Title: Plasmodium falciparum mRNA-binding protein PUF1 (PF3D7_0518700) [Q8I3S3]

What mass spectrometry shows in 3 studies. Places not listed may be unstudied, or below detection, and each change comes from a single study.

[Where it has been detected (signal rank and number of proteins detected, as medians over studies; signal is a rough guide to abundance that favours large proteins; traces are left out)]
• cultured cells; no. 1200 of 4100 (1 study)
• stage V gametocytes; no. 900 of 2300 (1 study)
• gametocytes; no. 1800 of 4300 (1 study)

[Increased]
• DPL deletion vs wild type, day 6 — Plasmodium falciparum IGP2 gametocytes in cultured human red blood cells — 1.5x (n=4)

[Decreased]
• GD1 knockout vs wild type, day 3 — Plasmodium falciparum gametocytes in cultured human red blood cells — 1.6x (n=5)
• GD1 knockout vs wild type, day 5 — Plasmodium falciparum gametocytes in cultured human red blood cells — 2.9x (n=5)

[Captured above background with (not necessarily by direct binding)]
• SPM3-BirA*-GFP pull-down vs parental control pull-down — streptavidin pull-downs from Plasmodium falciparum 3D7-iGP stage III gametocytes grown in human erythrocytes — 3.3x (n=3)